## Homo sapiens Interferon regulatory factor 2-binding protein 1 (IRF2BP1) [Q8IU81] (entries 1 to 268 of 537)

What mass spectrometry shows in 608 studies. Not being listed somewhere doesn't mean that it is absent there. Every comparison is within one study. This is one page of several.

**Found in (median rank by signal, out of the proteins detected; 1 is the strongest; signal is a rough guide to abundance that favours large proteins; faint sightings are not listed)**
  SK-MEL-28 cells [#1000 of 11000 (1 study)]
  MAST109 cells [#970 of 8700 (1 study)]
  Mast97 cells [#1100 of 8700 (1 study)]
  KCNR cells [#1200 of 8700 (1 study)]
  iPSC-derived retinal pigment epithelium [#1200 of 7600 (1 study)]
  pelvis bone marrow [#1100 of 5500 (1 study)]
  TEX cells [#1200 of 6800 (1 study)]
  Merkel cell carcinoma xenograft tumor (Homo sapiens with Mus musculus) [#1600 of 11000 (1 study)]
  D283 Med cells [#1700 of 9600 (1 study)]
  UT-7 cells [#1400 of 5900 (1 study)]
  MD55A3 cells [#1700 of 7700 (1 study)]
  LNCaP AI cells [#1600 of 6700 (1 study)]
  PeTa cells [#1200 of 3700 (1 study)]
  EOL-1 cells [#1500 of 5900 (1 study)]
  WaGa cells (Homo sapiens with Merkel cell polyomavirus) [#1300 of 4200 (1 study)]
  T-ALL cells [#1700 of 7500 (1 study)]
  vertebra bone marrow [#1500 of 5400 (1 study)]
  CD34+ hematopoietic stem/progenitor cells [#1700 of 7000 (1 study)]
  SET-2 cells [#1600 of 5900 (1 study)]
  Flp-In T-REx 293 cells [#1800 of 8300 (1 study)]
  skin tumor [#1700 of 6500 (1 study)]
  MOLT-4 cells [#1600 of 5600 (2 studies, 1200 to 2000)]
  U1 cells (Homo sapiens with Human immunodeficiency virus 1) [#1700 of 6400 (1 study)]
  KG-1 cells [#1700 of 6000 (1 study)]
  NALM-6 cells [#2000 of 8100 (1 study)]
  LM2 cells [#1900 of 7400 (1 study)]
  NB4 cells [#1600 of 4900 (2 studies, 1200 to 2000)]
  mobilized peripheral blood CD34+ cells [#2000 of 8300 (1 study)]
  oral squamous cell carcinoma [#1500 of 4600 (1 study)]
  MM6 cells [#1800 of 5900 (1 study)]
  OCI-AML2 cells [#1700 of 5200 (2 studies, 1500 to 1800)]
  prostate tumor orthograft (Homo sapiens with Mus musculus) [#1200 of 3000 (1 study)]
  OCI-Ly1 cells [#2100 of 7900 (1 study)]
  SK-MEL-147 cells [#2100 of 8000 (1 study)]
  A549-hACE2 cells (Homo sapiens with Severe acute respiratory syndrome coronavirus 2) [#1900 of 6700 (1 study)]
  NCI-H929 cells [#2200 of 8500 (1 study)]
  LX-2 cells [#2000 of 7300 (2 studies, 660 to 3300)]
  HEK293T cells (Homo sapiens with Severe acute respiratory syndrome coronavirus 2) [#1700 of 5200 (1 study)]
  BT-20 cells [#2100 of 8100 (1 study)]
  medulloblastoma [#2100 of 7700 (2 studies, 1700 to 2400)]
  LS180 cells [#2500 of 11000 (1 study)]
  Mono-Mac-6 cells [#1900 of 6000 (1 study)]
  A549-hACE2 cells [#2000 of 6700 (1 study)]
  embryoid bodies [#2100 of 7200 (1 study)]
  BLM cells [#2200 of 7700 (1 study)]
  stem cell-derived cerebral organoids [#1800 of 5600 (1 study)]
  RC-K8 cells [#2200 of 7800 (1 study)]
  iPSC-derived neuronal cells [#2200 of 7600 (1 study)]
  22Rv1 cells [#1800 of 5100 (8 studies, middle half 1500 to 2800)]
  MCF7 and T47D cells [#2100 of 7400 (1 study)]
  KG-1a cells [#1900 of 6000 (1 study)]
  cervical squamous cell carcinoma cells [#2000 of 6300 (1 study)]
  neural stem cells [#2300 of 8400 (2 studies, 2100 to 2500)]
  OV81.2 cells [#2100 of 7200 (1 study)]
  SH-SY5Y cells [#2200 of 7500 (11 studies, middle half 1800 to 2800)]
  ME-1 cells [#1900 of 5800 (1 study)]
  SIG-M5 cells [#1900 of 5800 (1 study)]
  stem cell-derived islets [#1700 of 4700 (1 study)]
  Kasumi-1 cells [#1700 of 4500 (3 studies, 1600 to 2100)]
  HEK293 Flp-In cells [#2400 of 8400 (1 study)]
  KBM-7 cells [#2200 of 7500 (1 study)]
  RS4;11 cells [#2000 of 5800 (1 study)]
  HL-60 cells [#2000 of 5700 (3 studies, 1200 to 2300)]
  MOLM-13 cells [#2000 of 5800 (3 studies, 410 to 3400)]
  lymphoma cell lines [#2500 of 9100 (1 study)]
  H460 cells [#2100 of 6500 (1 study)]
  OCI-AML5 cells [#2000 of 5900 (1 study)]
  VL-17A cells [#2100 of 6100 (1 study)]
  Caco-2 cells [#2200 of 6800 (3 studies, 2000 to 3800)]
  iPSC-derived midbrain progenitor cells [#2200 of 6700 (1 study)]
  SNU-C5 cells (Homo sapiens with Escherichia coli) [#2500 of 9100 (1 study)]
  JJN-3 cells [#2400 of 8400 (1 study)]
  Flp-In 293 cells [#2300 of 7700 (1 study)]
  pancreatic neuroendocrine neoplasm [#2200 of 7000 (1 study)]
  medulloblastoma tumor [#2400 of 8300 (1 study)]
  PLB-985 cells [#2100 of 5900 (1 study)]
  T-REx-293 cells [#2300 of 7100 (2 studies, 2000 to 2500)]
  ML-2 cells [#2000 of 5800 (1 study)]
  NB1 cells [#2500 of 8300 (2 studies, 1000 to 3900)]
  DAOY cells [#2100 of 5900 (2 studies)]
  OVCAR-3 cells [#2300 of 7300 (3 studies, 1300 to 4100)]
  HEL92.1.7 cells [#2100 of 5800 (1 study)]
  MKL-1 cells (Homo sapiens with Merkel cell polyomavirus) [#1700 of 3900 (1 study)]
  prostate cancer cells [#2700 of 9600 (1 study)]
  PL-21 cells [#2100 of 5700 (1 study)]
  OCI-AML3 cells [#1800 of 4300 (3 studies, 1200 to 1900)]
  MFM223 and MDA-MB-231 cells [#2300 of 6900 (1 study)]
  leukemic stem/progenitor cells [#2400 of 7800 (1 study)]
  U937 cells [#2100 of 5800 (5 studies, 1400 to 2500)]
  SNU-C5 cells [#2500 of 8000 (1 study)]
  HEK293 cells [#2300 of 6800 (36 studies, middle half 2000 to 2700)]
  GP2d cells [#2200 of 6200 (1 study)]
  JeKo-1 cells [#2100 of 5500 (1 study)]
  HEK293A cells [#1900 of 4400 (1 study)]
  mesenchymal stem cells [#2300 of 6900 (2 studies, 2100 to 2600)]
  lung adenocarcinoma cells [#2400 of 7100 (2 studies, 1400 to 3400)]
  SW480 and SW620 cells [#1700 of 3700 (1 study)]
  iPSC-derived neural cells [#2600 of 8300 (1 study)]
  COR-L24 cells [#2700 of 8500 (1 study)]
  cancer cell lines [#2400 of 6900 (2 studies, 860 to 3900)]
  Ewing sarcoma cells [#2500 of 7300 (1 study)]
  CHME3 cells [#1800 of 3800 (1 study)]
  fibroblasts (Homo sapiens with Murine respirovirus) [#2500 of 7300 (1 study)]
  tumor [#2300 of 6200 (1 study)]
  TT cells [#2600 of 8100 (1 study)]
  Jurkat cells [#2400 of 6500 (14 studies, middle half 2000 to 2600)]
  1321N1 cells [#3100 of 11000 (1 study)]
  iPSC-derived astrocytes (Homo sapiens with JC polyomavirus) [#2600 of 7600 (1 study)]
  HAP1 cells [#2500 of 7100 (11 studies, middle half 2200 to 2900)]
  neurons [#2300 of 5800 (1 study)]
  A375 cells [#2300 of 6000 (12 studies, middle half 2100 to 2500)]
  NCI-H1975 cells [#2700 of 7900 (1 study)]
  SK-N-SH cells (Homo sapiens with Severe acute respiratory syndrome coronavirus 2) [#2100 of 4600 (1 study)]
  A549 cells (Homo sapiens with Influenza A virus) [#2800 of 8600 (3 studies, 2600 to 3900)]
  SW620 cells [#2500 of 6800 (3 studies, 2300 to 2600)]
  bone marrow plasma cells [#2300 of 5900 (1 study)]
  lung [#3000 of 9800 (2 studies, 2900 to 3100)]
  LM3 cells [#2200 of 5300 (1 study)]
  VCaP cells [#2400 of 6300 (2 studies, 2300 to 2600)]
  NCI-H1568 cells [#2600 of 7200 (1 study)]
  OPM-2 cells [#2800 of 8100 (1 study)]
  skull bone marrow [#2100 of 4300 (1 study)]
  kidney organoids [#2000 of 3800 (2 studies, 1600 to 2300)]
  NT2-D1 cells [#2200 of 5000 (1 study)]
  foreskin fibroblasts [#2700 of 7200 (1 study)]
  MV4-11 cells [#2600 of 6700 (5 studies, 1200 to 3000)]
  ventricular zone [#1600 of 2600 (1 study)]
  iPSC-derived cardiac cells [#2600 of 6800 (1 study)]
  SaOS-2 cells [#2400 of 5400 (2 studies, 1600 to 3100)]
  A549-ACE2 cells (Homo sapiens with Severe acute respiratory syndrome coronavirus 2) [#2400 of 5700 (3 studies, 2300 to 3100)]
  cortical plate [#1600 of 2600 (1 study)]
  HEK293T cells [#2500 of 5800 (33 studies, middle half 2000 to 2800)]
  telencephalic organoids [#2500 of 5900 (1 study)]
  acute myeloid leukemia cells [#2100 of 4300 (1 study)]
  MCF-7 cells [#2600 of 6400 (20 studies, middle half 2400 to 2900)]
  naive pluripotent stem cells [#2100 of 4300 (1 study)]
  T47D cells [#2500 of 5600 (3 studies, 2000 to 3500)]
  LP-1 cells [#3000 of 8100 (1 study)]
  diffuse intrinsic pontine glioma cells [#1900 of 3300 (1 study)]
  skeletal muscle fibers [#1900 of 3200 (1 study)]
  pancreas [#2400 of 5400 (2 studies, 2100 to 2700)]
  Huh7 cells (Homo sapiens with SARS coronavirus) [#2700 of 6500 (1 study)]
  HEL cells [#2500 of 5500 (1 study)]
  lentoid bodies [#3100 of 8700 (1 study)]
  PC-3 cells [#2900 of 7500 (4 studies, 2800 to 4600)]
  A549-ACE2 cells [#2500 of 5700 (3 studies, 2500 to 3100)]
  cortical organoids [#2600 of 6100 (1 study)]
  renal proximal tubular epithelial cells [#2900 of 7500 (1 study)]
  HT-29 cells [#3100 of 8300 (4 studies, 2000 to 3700)]
  RKO cells [#2800 of 7000 (5 studies, 1900 to 3000)]
  cardiac organoids [#2400 of 5100 (2 studies, 2300 to 2600)]
  GSC456 glioblastoma stem cells [#2800 of 7000 (1 study)]
  MDA-MB-468 cells [#2800 of 6700 (3 studies, 2100 to 3400)]
  HT-1080 cells [#2800 of 6600 (4 studies, 2100 to 3500)]
  A549 cells [#2800 of 6900 (19 studies, middle half 2500 to 3400)]
  K562 cells [#2800 of 6500 (18 studies, middle half 1900 to 3200)]
  MIA PaCa-2 cells [#2700 of 6100 (7 studies, 2000 to 4700)]
  gastric cancer cell lines [#3000 of 7500 (1 study)]
  double-positive cells [#2600 of 5800 (1 study)]
  293T cells (Homo sapiens with Severe acute respiratory syndrome coronavirus 2) [#3000 of 7600 (1 study)]
  pancreatic cancer cell lines [#2000 of 3500 (1 study)]
  293T cells [#3000 of 7600 (1 study)]
  MelJuSo cells [#2800 of 6700 (1 study)]
  ovarian clear cell carcinoma cells [#2700 of 6100 (1 study)]
  renal proximal tubular epithelial cells (Homo sapiens with BK polyomavirus) [#3000 of 7500 (1 study)]
  LUHMES cells [#2400 of 4700 (2 studies, 2200 to 2500)]
  NCH82 cells [#1800 of 2600 (1 study)]
  HepG2 cells [#2900 of 7000 (16 studies, middle half 2000 to 3400)]
  ovarian tumor [#3000 of 7300 (3 studies, 3000 to 4400)]
  SD-1 cells [#2700 of 5700 (1 study)]
  midbrain organoids [#2800 of 6300 (1 study)]
  A549 cells (Homo sapiens with Severe acute respiratory syndrome coronavirus 2) [#2700 of 6000 (2 studies, 2600 to 2800)]
  embryonic stem cells [#3200 of 8100 (4 studies, 2800 to 3500)]
  HaCaT cells [#3200 of 8400 (3 studies, 3000 to 3400)]
  NCI-H660 cells [#3400 of 9500 (1 study)]
  breast tumor [#2500 of 4900 (3 studies, 2400 to 3300)]
  SK-N-BE(2) cells [#2900 of 6800 (2 studies, 2400 to 3400)]
  fibroblasts (Homo sapiens with Human betaherpesvirus 5) [#3000 of 6900 (1 study)]
  EBC-1 cells [#2500 of 5000 (2 studies, 1900 to 3100)]
  Caco-2 cells (Homo sapiens with Severe acute respiratory syndrome coronavirus 2) [#2800 of 6100 (2 studies, 1800 to 3800)]
  MEL202 R625G-DEG cells [#3200 of 7900 (1 study)]
  OCI cells [#1900 of 2900 (1 study)]
  urothelial cells (Homo sapiens with BK polyomavirus) [#3100 of 7500 (1 study)]
  BeWo b30 cells [#2300 of 4000 (1 study)]
  QBI-293 cells [#3000 of 7000 (1 study)]
  urothelial cells [#3100 of 7500 (1 study)]
  Ewing sarcoma xenograft tumors (Homo sapiens with Mus musculus) [#2700 of 5600 (1 study)]
  fibroblasts (Homo sapiens with human cytomegalovirus) [#2900 of 6600 (1 study)]
  U2OS cells [#3100 of 7500 (8 studies, middle half 2500 to 3700)]
  NCI-H2030 cells [#2700 of 5600 (2 studies, 2200 to 3200)]
  LS174T cells [#2800 of 6000 (1 study)]
  SW1463 cells [#3400 of 8600 (1 study)]
  1BR3-hTERT cells [#3100 of 7400 (1 study)]
  SW480 cells [#3000 of 6900 (7 studies, 1900 to 4700)]
  neural progenitor cells [#3100 of 7300 (3 studies, 2600 to 4200)]
  SK-BR-3 cells [#2700 of 5700 (2 studies, 1800 to 3700)]
  MDA-MB-231 cells [#2900 of 6200 (17 studies, middle half 2500 to 3600)]
  Huh7 cells (Homo sapiens with Severe acute respiratory syndrome coronavirus 2) [#3200 of 7600 (1 study)]
  ARPE-19 cells [#3400 of 8300 (1 study)]
  THP-1 cells [#2900 of 6100 (8 studies, middle half 2700 to 3000)]
  A2780 cells [#3200 of 7600 (2 studies, 3000 to 3500)]
  endometrium [#2400 of 4000 (1 study)]
  jejunal enteroids [#3100 of 6700 (1 study)]
  IMR-90 cells [#3200 of 7500 (1 study)]
  LN-229 cells [#2000 of 2900 (1 study)]
  kidney tubular epithelial cells [#3600 of 9200 (1 study)]
  mammary xenograft tumor (Homo sapiens with Mus musculus) [#3400 of 8100 (1 study)]
  Huh7 cells (Homo sapiens with MERS coronavirus) [#3100 of 6900 (1 study)]
  luminal progenitor cells [#2900 of 5800 (1 study)]
  colorectal tumor [#3800 of 10000 (1 study)]
  A375R cells [#2800 of 5600 (1 study)]
  92-1 cells [#2100 of 2900 (1 study)]
  pancreatic cancer cells [#3200 of 7000 (2 studies, 2300 to 4100)]
  giant cell tumor of bone cells [#3200 of 7000 (1 study)]
  fibroblasts [#3200 of 7000 (4 studies, 700 to 4400)]
  KYSE-270 cells [#3500 of 8300 (1 study)]
  osteosarcoma cells [#3200 of 7100 (1 study)]
  Huh7 cells [#3300 of 7600 (7 studies, 2400 to 3600)]
  Calu-3 cells [#3300 of 7400 (2 studies, 2900 to 3700)]
  ALL-SIL cells [#2200 of 3300 (1 study)]
  articular chondrocytes [#3300 of 7200 (1 study)]
  SUM159PT cells [#2900 of 5600 (5 studies, 2200 to 3700)]
  mammary epithelial and breast cancer cell lines [#2500 of 4300 (1 study)]
  iPSC-derived neurons [#3500 of 8100 (3 studies, 3000 to 4700)]
  iPSC-derived myoblasts [#2900 of 5700 (1 study)]
  Calu-3 cells (Homo sapiens with Severe acute respiratory syndrome coronavirus 2) [#3300 of 7400 (3 studies, 2900 to 3700)]
  induced pluripotent stem cells [#3400 of 7800 (11 studies, middle half 2900 to 3900)]
  SEM cells [#3500 of 8100 (1 study)]
  low-grade serous ovarian carcinoma cell lines [#2900 of 5500 (1 study)]
  cultured breast cell line [#3300 of 6900 (1 study)]
  memory T cells [#2900 of 5500 (1 study)]
  HMy2.C1R cells [#3500 of 7700 (1 study)]
  Hep3B2.1-7 cells [#3200 of 6600 (1 study)]
  A431 cells [#3500 of 8000 (2 studies, 3400 to 3700)]
  iPSC-derived microglia [#3200 of 6500 (1 study)]
  metastatic pancreatic ductal adenocarcinoma tumor [#3300 of 7000 (1 study)]
  PSN1 cells [#3700 of 8900 (1 study)]
  THP-1 cells (Homo sapiens with Semliki Forest virus) [#2800 of 4900 (1 study)]
  SK-N-SH cells [#2300 of 3300 (1 study)]
  DLD-1 cells [#3800 of 8900 (3 studies, 3400 to 4000)]
  T24 cells [#3500 of 7700 (2 studies, 3300 to 3700)]
  MEG-01 cells [#3400 of 7300 (2 studies, 3300 to 3600)]
  pancreatic tumor [#3700 of 8200 (2 studies, 3300 to 4100)]
  naive T cells [#3000 of 5400 (1 study)]
  liver metastasis [#3400 of 7000 (1 study)]
  A-498 cells [#3500 of 7400 (1 study)]
  hematopoietic stem cells [#2400 of 3500 (1 study)]
  trophectoderm-like cells [#3800 of 8600 (1 study)]
  HFFF-TERT fibroblasts (Homo sapiens with Human betaherpesvirus 5) [#3400 of 7000 (2 studies, 2800 to 4100)]
  A549 cells (Homo sapiens with Simian adenovirus Y25 with Severe acute respiratory syndrome coronavirus 2) [#3300 of 6400 (1 study)]
  Ishikawa cells [#3400 of 6800 (1 study)]
  liver [#3300 of 6600 (2 studies, 2500 to 4100)]
  pluripotent stem cell-derived neurons [#2600 of 4100 (1 study)]
  KMS-34 cells [#2800 of 4700 (1 study)]
  enteroids [#3300 of 6300 (1 study)]
  HCT116 cells [#3300 of 6500 (20 studies, middle half 2600 to 3500)]
  HFFF-TERT fibroblasts [#3400 of 6900 (2 studies, 3100 to 3800)]
  SKM-1 cells [#3200 of 6000 (1 study)]
  HPAC cells [#3200 of 6100 (1 study)]
  SCaBER cells [#3000 of 5400 (1 study)]
  H9 embryonic stem cells [#2800 of 4600 (1 study)]
  astrocytes (Homo sapiens with Human immunodeficiency virus 1 with Severe acute respiratory syndrome coronavirus 2) [#3100 of 5600 (1 study)]
  skeletal muscle [#3000 of 5100 (1 study)]
  AC16 cells (Homo sapiens with Severe acute respiratory syndrome coronavirus 2) [#2700 of 4400 (1 study)]
  AGS cells [#3300 of 6500 (2 studies, 3300 to 3400)]
  iPSC-derived endothelial cells [#3400 of 6700 (1 study)]
  HFFF-TERT fibroblasts (Homo sapiens with Vaccinia virus) [#3500 of 6900 (2 studies, 3200 to 3700)]
  LGG275 astrocytoma cells [#3000 of 5300 (1 study)]